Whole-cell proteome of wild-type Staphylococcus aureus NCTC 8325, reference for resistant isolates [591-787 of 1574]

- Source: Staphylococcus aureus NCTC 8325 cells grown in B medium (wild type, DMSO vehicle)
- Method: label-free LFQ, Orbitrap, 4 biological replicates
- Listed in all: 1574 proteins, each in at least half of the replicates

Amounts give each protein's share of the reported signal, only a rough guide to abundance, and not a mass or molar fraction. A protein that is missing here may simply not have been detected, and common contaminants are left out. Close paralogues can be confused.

591. SAOUHSC_01587, Pseudouridine synthase [0.019%]
592. gatD, Lipid II isoglutaminyl synthase (glutamine-hydrolyzing) subunit GatD [0.019%]
593. SAOUHSC_02980, Isochorismatase-like domain-containing protein [0.019%]
594. SAOUHSC_01265, TIGR00282 family metallophosphoesterase [0.019%]
595. SAOUHSC_01255, Peptidase M16 C-terminal domain-containing protein [0.019%]
596. SAOUHSC_03022, UPF0312 protein SAOUHSC_03022 [0.019%]
597. SAOUHSC_01584, Uncharacterized protein [0.019%]
598. topA, DNA topoisomerase 1 [0.019%]
599. aroA, 3-phosphoshikimate 1-carboxyvinyltransferase [0.018%]
600. SAOUHSC_02600, Activator of Hsp90 ATPase homologue 1/2-like C-terminal domain-containing protein [0.018%]
601. dinG, 3'-5' exonuclease DinG [0.018%]
602. smc, Chromosome partition protein Smc [0.018%]
603. aldH1, 4,4'-diaponeurosporen-aldehyde dehydrogenase [0.018%]
604. fni, Isopentenyl-diphosphate delta-isomerase [0.018%]
605. rqcH, Rqc2 homolog RqcH [0.018%]
606. SAOUHSC_01187, Serine/threonine-protein kinase PrkC [0.018%]
607. mnmG, tRNA uridine 5-carboxymethylaminomethyl modification enzyme MnmG [0.018%]
608. SAOUHSC_00866, D-isomer specific 2-hydroxyacid dehydrogenase, NAD binding domain protein [0.018%]
609. saeR, Response regulator SaeR [0.018%]
610. SAOUHSC_01317, NERD domain-containing protein [0.018%]
611. SAOUHSC_01933, site-specific DNA-methyltransferase (adenine-specific) [0.017%]
612. apt, Adenine phosphoribosyltransferase [0.017%]
613. SAOUHSC_00972, Uncharacterized protein [0.017%]
614. SAOUHSC_02372, DUF2750 domain-containing protein [0.017%]
615. SAOUHSC_01791, Primosomal protein DnaI [0.017%]
616. SAOUHSC_02665, Pyridoxamine 5'-phosphate oxidase N-terminal domain-containing protein [0.017%]
617. rnr, Ribonuclease R [0.017%]
618. srrB, Sensor protein SrrB [0.017%]
619. mfd, Transcription-repair-coupling factor [0.017%]
620. SAOUHSC_00349, Single-stranded DNA-binding protein [0.017%]
621. SAOUHSC_00357, HTH cro/C1-type domain-containing protein [0.017%]
622. SAOUHSC_00958, Serine protease HtrA-like [0.017%]
623. SAOUHSC_02627, Alpha/beta hydrolase fold-3 domain-containing protein [0.017%]
624. SAOUHSC_01721, UPF0297 protein SAOUHSC_01721 [0.017%]
625. SAOUHSC_01256, Insulinase family protein [0.017%]
626. vraR, Response regulator protein VraR [0.017%]
627. sepF, Cell division protein SepF [0.017%]
628. SAOUHSC_02093, UPF0435 protein SAOUHSC_02093 [0.016%]
629. SAOUHSC_01622, Uncharacterized protein [0.016%]
630. SAOUHSC_02827, Uncharacterized protein [0.016%]
631. saeS, Histidine protein kinase SaeS [0.016%]
632. SAOUHSC_00501, NupC/NupG family nucleoside CNT transporter [0.016%]
633. SAOUHSC_02680, Nitrate reductase, beta subunit [0.016%]
634. SAOUHSC_00838, DUF1963 domain-containing protein [0.016%]
635. SAOUHSC_01027, DUF697 domain-containing protein [0.016%]
636. SAOUHSC_02737, Epimerase/dehydratase, putative [0.016%]
637. miaB, tRNA-2-methylthio-N(6)-dimethylallyladenosine synthase [0.016%]
638. SAOUHSC_02975, PTS system, fructose-specific IIABC component, putative [0.016%]
639. menD, 2-succinyl-5-enolpyruvyl-6-hydroxy-3-cyclohexene-1-carboxylate synthase [0.016%]
640. SAOUHSC_00442, DNA-directed DNA polymerase [0.016%]
641. SAOUHSC_01969, YtxH domain-containing protein [0.016%]
642. SAOUHSC_00550, Bacillithiol biosynthesis deacetylase BshB2 [0.016%]
643. SAOUHSC_01249, Riboflavin biosynthesis protein [0.016%]
644. msrR, Regulatory protein MsrR [0.016%]
645. rsmH, Ribosomal RNA small subunit methyltransferase H [0.016%]
646. SAOUHSC_01982, RNA pseudouridylate synthase [0.016%]
647. SAOUHSC_02335, YwpF protein [0.015%]
648. hly, Alpha-hemolysin [0.015%]
649. SAOUHSC_00792, Epimerase family protein SAOUHSC_00792 [0.015%]
650. ssaA, Staphylococcal secretory antigen SsaA [0.015%]
651. guaC, GMP reductase [0.015%]
652. SAOUHSC_00941, UPF0738 protein SAOUHSC_00941 [0.015%]
653. xpt, Xanthine phosphoribosyltransferase [0.015%]
654. udk, Uridine kinase [0.015%]
655. tagH, Teichoic acids export ATP-binding protein TagH [0.015%]
656. SAOUHSC_01821, DNA methylase adenine-specific domain-containing protein [0.015%]
657. SAOUHSC_01504, Ferredoxin, putative [0.015%]
658. purD, Phosphoribosylamine--glycine ligase [0.015%]
659. SAOUHSC_00417, Serine aminopeptidase S33 domain-containing protein [0.015%]
660. SAOUHSC_00942, GTP diphosphokinase [0.015%]
661. SAOUHSC_02597, PTS system component, putative [0.015%]
662. alr1, Alanine racemase 1 [0.015%]
663. SAOUHSC_01580, Phi PVL ORF 30-like protein [0.015%]
664. nrdR, Transcriptional repressor NrdR [0.015%]
665. SAOUHSC_02581, DUF1641 domain-containing protein [0.015%]
666. SAOUHSC_02134, Nitric oxide synthase oxygenase [0.015%]
667. SAOUHSC_00438, Alpha,alpha-phosphotrehalase [0.015%]
668. purE, N5-carboxyaminoimidazole ribonucleotide mutase [0.015%]
669. SAOUHSC_00548, Glycosyl transferase family 1 domain-containing protein [0.014%]
670. SAOUHSC_00607, Cytosolic protein [0.014%]
671. SAOUHSC_00584, LXG domain-containing protein [0.014%]
672. SAOUHSC_00277, TIGR01741 family protein [0.014%]
673. SAOUHSC_01645, Thiamine-binding protein domain-containing protein [0.014%]
674. SAOUHSC_02849, Pyruvate oxidase, putative [0.014%]
675. SAOUHSC_00489, Dihydropteroate synthase [0.014%]
676. SAOUHSC_00973, Uncharacterized protein [0.014%]
677. pheS, Phenylalanine--tRNA ligase alpha subunit [0.014%]
678. SAOUHSC_01973, HD domain-containing protein [0.014%]
679. SAOUHSC_01630, Rhodanese domain-containing protein [0.014%]
680. SAOUHSC_01828, GAF domain protein [0.014%]
681. purM, Phosphoribosylformylglycinamidine cyclo-ligase [0.014%]
682. SAOUHSC_01264, Uncharacterized protein [0.014%]
683. SAOUHSC_00830, N-acetyltransferase domain-containing protein [0.014%]
684. SAOUHSC_00756, Glycerate kinase [0.014%]
685. SAOUHSC_00018, Replicative DNA helicase [0.014%]
686. rsmA, Ribosomal RNA small subunit methyltransferase A [0.014%]
687. SAOUHSC_02258, Nitroreductase domain-containing protein [0.014%]
688. SAOUHSC_00679, HTH lysR-type domain-containing protein [0.014%]
689. SAOUHSC_02976, Mannose-6-phosphate isomerase [0.014%]
690. SAOUHSC_01496, (d)CMP kinase [0.014%]
691. SAOUHSC_01766, Dihydrofolate synthase/folylpolyglutamate synthase [0.014%]
692. SAOUHSC_00806, Uncharacterized protein [0.014%]
693. SAOUHSC_00333, ABC transporter, ATP-binding protein, putative [0.014%]
694. SAOUHSC_02670, SHSP domain-containing protein [0.013%]
695. thiI, Probable tRNA sulfurtransferase [0.013%]
696. arcA, Arginine deiminase [0.013%]
697. hslV, ATP-dependent protease subunit HslV [0.013%]
698. SAOUHSC_01874, Rhodanese domain-containing protein [0.013%]
699. SAOUHSC_00873, NIF system FeS cluster assembly NifU C-terminal domain-containing protein [0.013%]
700. SAOUHSC_01610, Bacilliredoxin SAOUHSC_01610 [0.013%]
701. SAOUHSC_01812, Uncharacterized protein [0.013%]
702. SAOUHSC_02036, Phage structural protein, putative [0.013%]
703. rplT, Large ribosomal subunit protein bL20 [0.013%]
704. aroC, Chorismate synthase [0.013%]
705. polC, DNA polymerase III PolC-type [0.013%]
706. SAOUHSC_02697, Amino acid ABC transporter, ATP-binding protein, putative [0.013%]
707. SAOUHSC_02525, Efflux RND transporter permease subunit [0.013%]
708. SAOUHSC_00974, Glycosyl transferase, group 1 [0.013%]
709. SAOUHSC_02268, Sucrose-6-phosphate hydrolase [0.013%]
710. SAOUHSC_00850, NIF system FeS cluster assembly NifU N-terminal domain-containing protein [0.013%]
711. SAOUHSC_01239, Zinc metalloprotease [0.013%]
712. tarF, Teichoic acid glycerol-phosphate transferase [0.013%]
713. rlmN, Probable dual-specificity RNA methyltransferase RlmN [0.013%]
714. mcsB, Protein-arginine kinase [0.013%]
715. SAOUHSC_01627, Lipoprotein [0.013%]
716. pflA, Pyruvate formate-lyase-activating enzyme [0.013%]
717. SAOUHSC_02096, YtxH domain-containing protein [0.013%]
718. SAOUHSC_00927, Oligopeptide ABC transporter, substrate-binding protein, putative [0.013%]
719. SAOUHSC_00344, Mechanosensitive ion channel family protein [0.013%]
720. nanE, Putative N-acetylmannosamine-6-phosphate 2-epimerase [0.012%]
721. rimM, Ribosome maturation factor RimM [0.012%]
722. nagB, Glucosamine-6-phosphate deaminase [0.012%]
723. SAOUHSC_01266, 2-oxoacid:acceptor oxidoreductase subunit alpha [0.012%]
724. SAOUHSC_00179, Gfo/Idh/MocA family oxidoreductase [0.012%]
725. SAOUHSC_00605, N-acetyltransferase domain-containing protein [0.012%]
726. SAOUHSC_01716, Peptidase family U32 C-terminal domain-containing protein [0.012%]
727. nanA, N-acetylneuraminate lyase [0.012%]
728. rpiA, Ribose-5-phosphate isomerase A [0.012%]
729. purS, Phosphoribosylformylglycinamidine synthase subunit PurS [0.012%]
730. rlmH, Ribosomal RNA large subunit methyltransferase H [0.012%]
731. SAOUHSC_02905, DUF4176 domain-containing protein [0.012%]
732. SAOUHSC_00577, mevalonate kinase [0.012%]
733. xseB, Exodeoxyribonuclease 7 small subunit [0.012%]
734. SAOUHSC_02666, DUF4889 domain-containing protein [0.012%]
735. SAOUHSC_01336, UPF0291 protein SAOUHSC_01336 [0.012%]
736. SAOUHSC_01477, Zinc metallopeptidase [0.012%]
737. SAOUHSC_01734, Replication-associated recombination protein A [0.012%]
738. SAOUHSC_01425, N-acetyltransferase domain-containing protein [0.012%]
739. SAOUHSC_03034, Arylamine N-acetyltransferase [0.012%]
740. SAOUHSC_01427, Probable CtpA-like serine protease [0.012%]
741. SAOUHSC_00779, UvrABC system protein B [0.012%]
742. SAOUHSC_01098, DNA polymerase beta [0.012%]
743. ung, Uracil-DNA glycosylase [0.012%]
744. topB, DNA topoisomerase 3 [0.012%]
745. rsfS, Ribosomal silencing factor RsfS [0.012%]
746. SAOUHSC_02553, Inosine/uridine-preferring nucleoside hydrolase domain-containing protein [0.012%]
747. potA, Spermidine/putrescine import ATP-binding protein PotA [0.012%]
748. SAOUHSC_00030, TIGR04141 family sporadically distributed protein [0.012%]
749. SAOUHSC_01253, FtsK domain-containing protein [0.012%]
750. SAOUHSC_01863, PepSY domain-containing protein [0.012%]
751. SAOUHSC_01615, DNA repair protein RecN [0.012%]
752. oatA, O-acetyltransferase OatA [0.012%]
753. mnmE, tRNA modification GTPase MnmE [0.012%]
754. SAOUHSC_01717, U32 family peptidase [0.012%]
755. mutL, DNA mismatch repair protein MutL [0.012%]
756. SAOUHSC_02352, UDP-N-acetylglucosamine 2-epimerase (non-hydrolyzing) [0.012%]
757. msrA1, Peptide methionine sulfoxide reductase MsrA 1 [0.012%]
758. arlR, Response regulator ArlR [0.012%]
759. SAOUHSC_00462, Uncharacterized protein [0.012%]
760. lyrA, Lysostaphin resistance protein A [0.012%]
761. SAOUHSC_00356, PepSY domain-containing protein [0.012%]
762. SAOUHSC_02724, Uncharacterized protein [0.012%]
763. queA, S-adenosylmethionine:tRNA ribosyltransferase-isomerase [0.011%]
764. SAOUHSC_01174, PhnB-like domain-containing protein [0.011%]
765. SAOUHSC_02760, Glutamate synthase alpha subunit, putative [0.011%]
766. SAOUHSC_01061, Uncharacterized protein [0.011%]
767. secY, Protein translocase subunit SecY [0.011%]
768. purF, Amidophosphoribosyltransferase [0.011%]
769. SAOUHSC_02402, Mannitol-specific phosphotransferase enzyme IIA component [0.011%]
770. sasG, Surface protein G [0.011%]
771. gmk, Guanylate kinase [0.011%]
772. SAOUHSC_01988, Putative tRNA (cytidine(34)-2'-O)-methyltransferase [0.011%]
773. hutG, Formimidoylglutamase [0.011%]
774. xseA, Exodeoxyribonuclease 7 large subunit [0.011%]
775. SAOUHSC_02962, S-formylglutathione hydrolase [0.011%]
776. SAOUHSC_01700, CP-type G domain-containing protein [0.011%]
777. msrA2, Peptide methionine sulfoxide reductase MsrA 2 [0.011%]
778. SAOUHSC_01254, HTH gntR-type domain-containing protein [0.011%]
779. SAOUHSC_00696, NADP-dependent oxidoreductase domain-containing protein [0.011%]
780. SAOUHSC_01998, Hydroxyacid dehydrogenase [0.011%]
781. SAOUHSC_01091, RNA 2-O ribose methyltransferase substrate binding domain-containing protein [0.011%]
782. aroE, Shikimate dehydrogenase (NADP(+)) [0.011%]
783. SAOUHSC_01454, 5'-3' exonuclease [0.011%]
784. SAOUHSC_00015, Cyclic-di-AMP phosphodiesterase [0.011%]
785. ruvA, Holliday junction branch migration complex subunit RuvA [0.011%]
786. clfB, Clumping factor B [0.011%]
787. rnc, Ribonuclease 3 [0.011%]